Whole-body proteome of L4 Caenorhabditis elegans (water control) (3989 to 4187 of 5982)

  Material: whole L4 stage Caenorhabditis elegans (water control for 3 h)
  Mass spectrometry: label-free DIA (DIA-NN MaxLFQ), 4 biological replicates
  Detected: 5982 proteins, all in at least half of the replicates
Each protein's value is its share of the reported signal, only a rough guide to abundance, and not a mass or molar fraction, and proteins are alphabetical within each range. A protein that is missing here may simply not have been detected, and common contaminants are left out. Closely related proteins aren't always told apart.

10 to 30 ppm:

| Id | Name |
| --- | --- |
| allo-1 | Allophagy receptor allo-1 |
| ani-2 | Anillin-like protein 2 |
| apl-1 | Amyloid-beta-like protein |
| arch-1 | Protein archease-like |
| ari-1.1 | E3 ubiquitin-protein ligase ari-1.1 |
| arr-1 | Beta-arrestin arr-1 |
| asfl-1 | Probable histone chaperone asf-1-like protein |
| ash-2 | Set1/Ash2 histone methyltransferase complex subunit ash-2 |
| B0280.13 | WH1 domain-containing protein |
| B0412.3a | Foie-gras_1 domain-containing protein |
| B0414.7a | Protein kinase domain-containing protein |
| B0507.2 | BRO1 domain-containing protein BROX homolog |
| B0513.1a |  |
| C03G6.17 | DUF1248 domain-containing protein |
| C04F12.1 | Piwi domain-containing protein |
| C04G2.9 |  |
| C05E11.5 | Ammonium transporter |
| C06A1.2a |  |
| C09E10.2a | Diacylglycerol kinase |
| C10B5.3 |  |
| C10C5.6b | Raptor_N domain-containing protein |
| C15F1.1a | ShKT domain-containing protein |
| C18B12.4 | RING-type domain-containing protein |
| C18E3.5 | WD_REPEATS_REGION domain-containing protein |
| C23G10.6 | UDP-glucuronosyltransferase |
| C25A1.7 | Isoleucine--tRNA ligase |
| C30G12.7 | PUM-HD domain-containing protein |
| C31H2.4 | Putative protein C31H2.4 |
| C32A3.3a |  |
| C33A12.3a |  |
| C33G3.4 | Probable beta-mannosidase |
| C41G7.1b | Tudor domain-containing protein |
| C47D12.2 | Dymeclin |
| C50B6.2 | SHNi-TPR domain-containing protein |
| C56C10.13a | DnaJ homolog subfamily C member 16 |
| cab-1 | Protein cab-1 |
| catp-6 | Probable cation-transporting ATPase catp-6 |
| cdk-11.1 | Cyclin-dependent kinase 11.1 |
| chd-3 | Chromodomain-helicase-DNA-binding protein 3 homolog |
| cnep-1 | CTD nuclear envelope phosphatase 1 homolog |
| cnt-1 | Arf-GAP with ANK repeat and PH domain-containing protein cnt-1 |
| cogc-8 | Conserved oligomeric Golgi complex subunit 8 |
| cox-16 | Cytochrome c oxidase assembly protein COX16 homolog, mitochondrial |
| csk-1 | Tyrosine-protein kinase csk-1 |
| cyn-4 | Peptidyl-prolyl cis-trans isomerase 4 |
| cyp-44A1 | Probable cytochrome P450 CYP44 |
| D2085.5k |  |
| dcap-2 | m7GpppN-mRNA hydrolase dcap-2 |
| epg-4 | Ectopic P granules protein 4 |
| eral-1 | GTPase Era, mitochondrial |
| ergo-1 | Piwi-like protein ergo-1 |
| erl-1 | Erlin |
| etc-1 | E3 ubiquitin-protein ligase etc-1 |
| F07F6.8 |  |
| F08H9.6 |  |
| F10D2.10 |  |
| F15B9.3a |  |
| F16D3.2 | Tudor domain-containing protein |
| F17H10.1 |  |
| F18A11.2 | CRAL-TRIO domain-containing protein |
| F18G5.2a |  |
| F19F10.3 | DUF4440 domain-containing protein |
| F22D6.2 |  |
| F22G12.5a | DHR-2 domain-containing protein |
| F25E2.2a |  |
| F25H2.6 | Ceramide transfer protein |
| F32D1.9a | Pre-mRNA 3'-end-processing factor FIP1 |
| F33C8.4 |  |
| F35H12.5 | Uncharacterized protein F35H12.5 |
| F38A5.3a | Galectin |
| F39H11.1 | BCNT-C domain-containing protein |
| F52B5.2 | Protein kinase domain-containing protein |
| F54C9.6 | Mitochondrial chaperone BCS1 |
| F55C5.7a | PX domain-containing protein |
| F55E10.6 |  |
| F55F3.1 | AMPKBI domain-containing protein |
| F56F3.2a | NRF domain-containing protein |
| F58F9.4 |  |
| F59B1.8 | CHK domain-containing protein |
| F59E12.1 | Bromo domain-containing protein |
| fbf-2 | Fem-3 mRNA-binding factor 2 |
| frg-1 | Protein FRG1 homolog |
| gcy-28 | Receptor-type guanylate cyclase gcy-28 |
| gly-11 | Putative polypeptide N-acetylgalactosaminyltransferase 11 |
| gna-1 | Glucosamine 6-phosphate N-acetyltransferase |
| gpa-16 | Guanine nucleotide-binding protein alpha-16 subunit |
| H28G03.2a |  |
| ham-3 | SWI/SNF chromatin-remodeling accessory subunit 1 |
| henn-1 | Small RNA 2'-O-methyltransferase |
| hmg-3 | FACT complex subunit ssrp1-B |
| ire-1 | Serine/threonine-protein kinase/endoribonuclease ire-1 |
| JC8.5a |  |
| K03B4.1 |  |
| K06A9.1a |  |
| K07C6.5 | Cytochrome P450 family |
| K07E8.3 | OB domain-containing protein |
| K07F5.14 |  |
| K08A8.3a | Rad21_Rec8 domain-containing protein |
| K10C3.2 |  |
| K11D12.7 | BPTI\/Kunitz inhibitor domain-containing protein |
| kcmf-1 | E3 ubiquitin-protein ligase kcmf-1 |
| kin-20 | Casein kinase I isoform delta |
| lig-1 | DNA ligase 1 |
| M02F4.7 |  |
| M04F3.4a |  |
| M7.3 | SAM domain-containing protein |
| mdt-17 | Mediator of RNA polymerase II transcription subunit 17 |
| mdt-18 | Mediator of RNA polymerase II transcription subunit 18 |
| mel-28 | Protein mel-28 |
| mig-22 | Chondroitin sulfate synthase mig-22 |
| mlt-7 | Peroxidase mlt-7 |
| mob-4 | MOB-like protein phocein |
| nape-2 | N-acyl-phosphatidylethanolamine-hydrolyzing phospholipase D 2 |
| nrde-3 | Nuclear RNAi defective-3 protein |
| paf-2 | Platelet-activating factor acetylhydrolase homolog 2 |
| parp-2 | Poly [ADP-ribose] polymerase 2 |
| phg-1 | Growth arrest-specific protein 1 homolog |
| pigk-1 | Putative GPI-anchor transamidase |
| pkc-2 | Protein kinase C-like 2 |
| ptr-18 | Patched-related protein 18 |
| R05D8.10 |  |
| R05G9.2a | Ion_trans_2 domain-containing protein |
| R07B1.12 | Ras-related protein Rab |
| R08B4.1 |  |
| R09B3.1a | DNA-(apurinic or apyrimidinic site) endonuclease |
| R10H10.6 | Riboflavin kinase |
| R13A5.10 | CMP\/dCMP-type deaminase domain-containing protein |
| R144.4a | WH2 domain-containing protein |
| R74.2 |  |
| rcan-1 | Calcipressin-like protein |
| rgr-1 | Mediator of RNA polymerase II transcription subunit 14 |
| smc-4 | Structural maintenance of chromosomes protein 4 |
| sorb-1 | Sorbin and SH3 domain-containing protein 1 homolog |
| syd-2 | Liprin-alpha |
| syf-2 | Pre-mRNA-splicing factor syf-2 |
| T01G9.2 | PHAF1 protein T01G9.2 |
| T03F1.10 |  |
| T03G11.6 |  |
| T04C9.1a |  |
| T04D1.4 |  |
| T05A10.3 |  |
| T05F1.4 |  |
| T06A10.1a | RNA helicase |
| T06A4.3a | ShKT domain-containing protein |
| T06E4.1 |  |
| T10B10.3a |  |
| T14D7.2 | Acyl_transf_3 domain-containing protein |
| T18H9.1a | Ground-like domain-containing protein |
| T21C9.6 |  |
| T22D2.1 | Ankyrin_rpt-contain_dom domain-containing protein |
| T23G7.2a | Metallophos domain-containing protein |
| T24B8.4a |  |
| T27F6.6 | Putative neutral sphingomyelinase |
| tatn-1 | Tyrosine aminotransferase |
| tba-8 | Tubulin alpha-8 chain |
| ugt-50 | Putative UDP-glucuronosyltransferase ugt-50 |
| unc-84 | Nuclear migration and anchoring protein unc-84 |
| vps-53 | Vacuolar protein sorting-associated protein 53 homolog |
| W09C5.2 | Septin |
| W10G11.20 |  |
| Y105E8A.17a |  |
| Y105E8B.2a | Exo84_C domain-containing protein |
| Y14H12B.2 | SPK domain-containing protein |
| Y18D10A.11 |  |
| Y22D7AL.14 | GH18 domain-containing protein |
| Y37E11AM.4 |  |
| Y37H2A.14 |  |
| Y38C1AA.13 | GTP cyclohydrolase 1 feedback regulatory protein |
| Y38E10A.5 |  |
| Y43D4A.5b |  |
| Y46D2A.2 |  |
| Y47D3A.17c | Oxysterol-binding protein |
| Y47D3A.29 | DNA polymerase |
| Y48B6A.6a |  |
| Y49E10.21a |  |
| Y50D4B.4a |  |
| Y50E8A.16 |  |
| Y51A2D.7b |  |
| Y53C12A.3 | Protein YIPF3 |
| Y57A10A.25 |  |
| Y57A10A.31 | RING-type domain-containing protein |
| Y61A9LA.11a |  |
| Y62F5A.9 |  |
| Y66A7A.2a | Ribonuclease P\/MRP protein subunit POP5 |
| Y66D12A.8a | STING ER exit protein |
| Y71G12B.9a |  |
| Y73B6BL.13 |  |
| Y73B6BR.1a |  |
| Y73F8A.26a |  |
| Y76A2B.5 |  |
| Y79H2A.1a |  |
| Y92H12BL.7 | Rho-GAP domain-containing protein |
| ZC101.3 |  |
| ZC373.7 | Col_cuticle_N domain-containing protein |
| ZC374.2 |  |
| ZC434.9a | ShKT domain-containing protein |
| ZK287.2a | STAS domain-containing protein |
| ZK858.5 | TM2 domain-containing protein ZK858.5 |
| ZK973.1 | S1 motif domain-containing protein |